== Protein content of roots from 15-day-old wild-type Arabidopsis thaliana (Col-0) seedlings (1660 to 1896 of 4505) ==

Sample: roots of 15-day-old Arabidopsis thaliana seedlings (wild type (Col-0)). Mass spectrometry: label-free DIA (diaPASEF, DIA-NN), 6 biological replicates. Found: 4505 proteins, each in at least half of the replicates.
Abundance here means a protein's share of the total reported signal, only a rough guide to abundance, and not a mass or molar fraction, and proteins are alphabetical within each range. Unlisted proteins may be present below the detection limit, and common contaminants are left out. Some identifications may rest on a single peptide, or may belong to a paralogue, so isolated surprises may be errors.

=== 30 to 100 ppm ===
4CL2 (4-coumarate--CoA ligase 2); 4CLL9 (4-coumarate--CoA ligase-like 9); AAO2 (Indole-3-acetaldehyde oxidase); ABCC1 (ABC transporter C family member 1); ABCF3 (ABC transporter F family member 3); ABCG29 (ABC transporter G family member 29); ABCG37 (ABC transporter G family member 37); ACBP4 (Acyl-CoA-binding domain-containing protein 4); ACC1 (Acetyl-CoA carboxylase 1); ACP3 (Acyl carrier protein 3, chloroplastic); AGD2 (Probable aldo-keto reductase 2); AGD7 (ADP-ribosylation factor GTPase-activating protein AGD7); AGO1 (Protein argonaute 1); AHASS1 (Acetolactate synthase small subunit 1, chloroplastic); AKHSDH2 (Bifunctional aspartokinase/homoserine dehydrogenase 2, chloroplastic); AKR2A (Ankyrin repeat domain-containing protein 2A).
AL6 (PHD finger protein ALFIN-LIKE 6); ALPHA-ADR (AP-2 complex subunit alpha-1); ALY1 (THO complex subunit 4A); APK1 (Adenylyl-sulfate kinase 1, chloroplastic); ARP4 (Actin-related protein 4); ASN2 (Asparagine synthetase [glutamine-hydrolyzing] 2); At1g07360 (Zinc finger CCCH domain-containing protein 4); At1g26850 (Probable methyltransferase PMT2); At1g43190 (Polypyrimidine tract-binding protein homolog 3); At1g47710 (Serpin-ZX); At1g48930 (Endoglucanase 5); At1g58310 (Putative F-box protein At1g58310); At1g72550 (Phenylalanine--tRNA ligase beta subunit, cytoplasmic); At1g75220 (Sugar transporter ERD6-like 6); At1g77710 (Ubiquitin-fold modifier 1); At2g05830 (Methylthioribose-1-phosphate isomerase).
At2g19940 (Probable N-acetyl-gamma-glutamyl-phosphate reductase, chloroplastic); At2g37230 (Large ribosomal subunit protein mL102 (rPPR5)); At2g38710 (Uncharacterized protein At2g38710); At2g47970 (NPL4-like protein 2); At3g01520 (Universal stress protein A-like protein); At3g05230 (Signal peptidase complex subunit 3A); At3g06035 (Uncharacterized GPI-anchored protein At3g06035); At3g15980 (Coatomer subunit beta'-3); At3g57050 (Cystathionine beta-lyase, chloroplastic); At4g01990 (Pentatricopeptide repeat-containing protein At4g01990, mitochondrial); At4g17830 (Acetylornithine deacetylase); At4g32285 (Probable clathrin assembly protein At4g32285); At4g35850 (Pentatricopeptide repeat-containing protein At4g35850, mitochondrial); At4g36750 (Probable NAD(P)H dehydrogenase (quinone) FQR1-like 2); At5g19230 (Uncharacterized GPI-anchored protein At5g19230); At5g27410 (Branched-chain-amino-acid aminotransferase-like protein 2).
At5g38830 (Cysteine--tRNA ligase 2, cytoplasmic); At5g42850 (Thioredoxin-like protein Clot); At5g55860 (WEB family protein At5g55860); ATO (Splicing factor SF3a60 homolog); AVT6A (Amino acid transporter AVT6A); B''ALPHA (Serine/threonine protein phosphatase 2A regulatory subunit B''alpha); BETAC-AD (Beta-adaptin-like protein C); BGLU13 (Beta-glucosidase 13); BIG3 (Brefeldin A-inhibited guanine nucleotide-exchange protein 3); BOU (Mitochondrial carnitine/acylcarnitine carrier-like protein); BRR2A (DExH-box ATP-dependent RNA helicase DExH12); BSK7 (Serine/threonine-protein kinase BSK7); CALS11 (Callose synthase 11); CALS9 (Callose synthase 9); CAT1 (Cationic amino acid transporter 1); CESA3 (Cellulose synthase A catalytic subunit 3 [UDP-forming]).
CHMP1B (ESCRT-related protein CHMP1B); CHS (Chalcone synthase); CLB (Calcium-dependent lipid-binding protein); CLPP4 (ATP-dependent Clp protease proteolytic subunit 4, chloroplastic); CLPR1 (ATP-dependent Clp protease proteolytic subunit-related protein 1, chloroplastic); CPK11 (Calcium-dependent protein kinase 11); CPN60B4 (Chaperonin 60 subunit beta 4, chloroplastic); CRC (12S seed storage protein CRC); CSD2 (Superoxide dismutase [Cu-Zn] 2, chloroplastic); CSI1 (Protein CELLULOSE SYNTHASE INTERACTIVE 1); CSLD3 (Cellulose synthase-like protein D3); CSY2 (Citrate synthase 2, peroxisomal); CUL3A (Cullin-3A); CYOP (Probable cytosolic oligopeptidase A); CYP18-2 (Peptidyl-prolyl cis-trans isomerase CYP18-2); CYP51G1 (Sterol 14-demethylase).
CYP71A20 (Cytochrome P450 71A20); CYP82C4 (Xanthotoxin 5-hydroxylase CYP82C4); CYS1 (Cysteine proteinase inhibitor 1); DGR1 (Protein DUF642 L-GALACTONO-1,4-LACTONE-RESPONSIVE GENE 1); DHDPS1 (4-hydroxy-tetrahydrodipicolinate synthase 1, chloroplastic); DIR15 (Dirigent protein 15); DPE2 (4-alpha-glucanotransferase DPE2); DRP2A (Dynamin-2A); DRP3A (Dynamin-related protein 3A); DRT101 (Phosphoacetylglucosamine mutase); DRT102 (DNA damage-repair/toleration protein DRT102); DUT (Deoxyuridine 5'-triphosphate nucleotidohydrolase); ECHIA (Probable enoyl-CoA hydratase 1, peroxisomal); EIF4B2 (Eukaryotic translation initiation factor 4B2); EMB514 (Protein EMBRYO DEFECTIVE 514); EULS3 (Ricin B-like lectin EULS3).
FAX3 (Protein FATTY ACID EXPORT 3, chloroplastic); FER3 (Ferritin-3, chloroplastic); FIB1 (rRNA 2'-O-methyltransferase fibrillarin 1); FTSH3 (ATP-dependent zinc metalloprotease FTSH 3, mitochondrial); FTSH4 (ATP-dependent zinc metalloprotease FTSH 4, mitochondrial); FUC95A (Alpha-L-fucosidase 2); G6PD1 (Glucose-6-phosphate 1-dehydrogenase 1, chloroplastic); GAMMACAL2 (Gamma carbonic anhydrase-like 2, mitochondrial); GDPD5 (Glycerophosphodiester phosphodiesterase GDPD5); GET3A (ATPase GET3A); GLTP1 (Glycolipid transfer protein 1); GLX2-2 (Hydroxyacylglutathione hydrolase cytoplasmic); GPT1 (Glucose-6-phosphate/phosphate translocator 1, chloroplastic); GPX5 (Probable glutathione peroxidase 5); GRF12 (14-3-3-like protein GF14 iota); GRXS17 (Monothiol glutaredoxin-S17).
GSA1 (Glutamate-1-semialdehyde 2,1-aminomutase 1, chloroplastic); HEXO1 (Beta-hexosaminidase 1); HEXO3 (Beta-hexosaminidase 3); HIPL2 (HIPL2 protein); HISN4 (Imidazole glycerol phosphate synthase hisHF, chloroplastic); HIT4 (Protein HEAT INTOLERANT 4); HSFA1A (Heat stress transcription factor A-1a); HSP70-5 (Heat shock 70 kDa protein 5); IMPA1 (Importin subunit alpha-1); IPK2b (Inositol polyphosphate multikinase beta); IQM4 (IQ domain-containing protein IQM4); ITPK1 (Inositol-tetrakisphosphate 1-kinase 1); KDSA1 (2-dehydro-3-deoxyphosphooctonate aldolase 1); KIN5C (Kinesin-like protein KIN-5C); LAC3 (Laccase-3); LAP2 (Leucine aminopeptidase 2, chloroplastic).
LOX1 (Linoleate 9S-lipoxygenase 1); LSM3B (Sm-like protein LSM3B); MAM1 (Methylthioalkylmalate synthase 1, chloroplastic); MBS2 (Protein METHYLENE BLUE SENSITIVITY 2); MDAR3 (Monodehydroascorbate reductase 3); MDH3 (Malate dehydrogenase 3, cytoplasmic); MEE39 (Probable LRR receptor-like serine/threonine-protein kinase MEE39); Mge2 (GrpE protein homolog 2, mitochondrial); MIC60 (MICOS complex subunit MIC60, mitochondrial); MIK1 (MDIS1-interacting receptor like kinase 1); MSL9 (Mechanosensitive ion channel protein 9); MSR4 (Peptide methionine sulfoxide reductase A4, chloroplastic); ND1 (NADH-ubiquinone oxidoreductase chain 1); NDA1 (Internal alternative NAD(P)H-ubiquinone oxidoreductase A1, mitochondrial); NET4B (Protein NETWORKED 4B); NHL10 (NDR1/HIN1-like protein 10).
NHL3 (NDR1/HIN1-like protein 3); NIA2 (Nitrate reductase [NADH] 2); NLP3 (Omega-amidase, chloroplastic); NOP5-1 (Probable nucleolar protein 5-1); NUP85 (Nuclear pore complex protein NUP85); OBGL (GTP-binding protein OBGC, chloroplastic); OEP24B (Outer envelope pore protein 24B, chloroplastic); OEP37 (Outer envelope pore protein 37, chloroplastic); OST1A (Dolichyl-diphosphooligosaccharide--protein glycosyltransferase subunit 1A); OXP1 (5-oxoprolinase 1); P58IPK (DnaJ protein P58IPK homolog); PAP12 (Fe(3+)-Zn(2+) purple acid phosphatase 12); PAPP5 (Serine/threonine-protein phosphatase 5); PCNA2 (Proliferating cell nuclear antigen 2); PDIL1-6 (Protein disulfide isomerase-like 1-6); PDIL5-1 (Protein disulfide-isomerase 5-1).
PER31 (Peroxidase 31); PER44 (Peroxidase 44); PEX11D (Peroxisomal membrane protein 11D); PFD6 (Prefoldin subunit 6); PGMP (Phosphoglucomutase, chloroplastic); PHB4 (Prohibitin-4, mitochondrial); PKP3 (Plastidial pyruvate kinase 3, chloroplastic); PLIM2B (LIM domain-containing protein PLIM2b); PME43 (Putative pectinesterase/pectinesterase inhibitor 43); PMK (Phosphomevalonate kinase, peroxisomal); PNSL5 (Photosynthetic NDH subunit of lumenal location 5, chloroplastic); PP16-2 (16 kDa phloem protein 2); PP2A8 (Protein PHLOEM PROTEIN 2-LIKE A8); PP2AB2 (Serine/threonine protein phosphatase 2A 55 kDa regulatory subunit B beta isoform); PPA1 (Soluble inorganic pyrophosphatase 1); PRMT10 (Protein arginine N-methyltransferase PRMT10).
PRP19A (Pre-mRNA-processing factor 19 homolog 1); PRP39-1 (Pre-mRNA-processing factor 39-1); PRP8A (Pre-mRNA-processing-splicing factor 8A); PTI12 (PTI1-like tyrosine-protein kinase 2); PUR5 (Phosphoribosylformylglycinamidine cyclo-ligase, chloroplastic); PVA12 (Vesicle-associated protein 1-2); PYD2 (Dihydropyrimidinase); PYRD (Dihydroorotate dehydrogenase (quinone), mitochondrial); QPT (Nicotinate-nucleotide pyrophosphorylase [carboxylating], chloroplastic); RABB1B (Ras-related protein RABB1b); RABD2A (Ras-related protein RABD2a); RABE1D (Ras-related protein RABE1d); RANGAP2 (RAN GTPase-activating protein 2); rbcL (Ribulose bisphosphate carboxylase large chain); RBG3 (Glycine-rich RNA-binding protein 3, mitochondrial); RF9/RDL6 (Probable disease resistance protein RF9).
RGGA (RGG repeats nuclear RNA binding protein A); RH37 (DEAD-box ATP-dependent RNA helicase 37); RH53 (DEAD-box ATP-dependent RNA helicase 53, mitochondrial); RPL26B (Large ribosomal subunit protein uL24y); RPL30C (Large ribosomal subunit protein eL30x); RPL35AD (Large ribosomal subunit protein eL33x); RPN1B (26S proteasome non-ATPase regulatory subunit 2 homolog B); RPN2B (26S proteasome non-ATPase regulatory subunit 1 homolog B); RPT6A (26S proteasome regulatory subunit 8 homolog A); RS41 (Serine/arginine-rich splicing factor RS41); RTNLB4 (Reticulon-like protein B4); RZ1C (Glycine-rich RNA-binding protein RZ1C); SAC9 (Probable phosphoinositide phosphatase SAC9); SAR1B (Small COPII coat GTPase SAR1B); SCPL29 (Serine carboxypeptidase-like 29); SDF2 (Stromal cell-derived factor 2-like protein).
SDHAF2 (Succinate dehydrogenase assembly factor 2, mitochondrial); SERK1 (Somatic embryogenesis receptor kinase 1); SGPP (Haloacid dehalogenase-like hydrolase domain-containing protein Sgpp); SLY1 (SEC1 family transport protein SLY1); SMC3 (Structural maintenance of chromosomes protein 3); SOT12 (Cytosolic sulfotransferase 12); SPK1 (Guanine nucleotide exchange factor SPIKE 1); SPS1 (Sucrose-phosphate synthase 1); SSL10 (Protein STRICTOSIDINE SYNTHASE-LIKE 10); STR16 (Thiosulfate sulfurtransferase 16, chloroplastic); STT3B (Dolichyl-diphosphooligosaccharide--protein glycosyltransferase subunit STT3B); STY46 (Serine/threonine-protein kinase STY46); SUMO2 (Small ubiquitin-related modifier 2); SYP23/SYP22 (Syntaxin-23); TOL1 (TOM1-like protein 1); TOM2AH2 (Tetraspanin-18).
TOP6A (DNA topoisomerase 6 subunit A); TPL (Protein TOPLESS); TPR4 (Topless-related protein 4); UAH (Ureidoglycolate hydrolase); UGT72B1 (UDP-glycosyltransferase 72B1); UGT72B3 (UDP-glycosyltransferase 72B3); UGT75D1 (UDP-glycosyltransferase 75D1); UGT76C2 (UDP-glycosyltransferase 76C2); UGT78D1 (Flavonol-3-O-rhamnosyltransferase); UGT78D2 (Flavonol 3-O-glucosyltransferase); UKL3 (Uridine kinase-like protein 3); VPS26A (Vacuolar protein sorting-associated protein 26A); VTI11 (Vesicle transport v-SNARE 11).